## NCU04339, Ribokinase, Neurospora crassa

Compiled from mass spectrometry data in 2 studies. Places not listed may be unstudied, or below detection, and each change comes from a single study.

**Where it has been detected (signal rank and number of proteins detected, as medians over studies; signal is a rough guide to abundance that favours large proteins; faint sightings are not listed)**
  conidia; no. 2100 of 3600 (1 study)
  cultured cells; no. 2200 of 3600 (1 study)
  mycelium; no. 2400 of 3600 (1 study)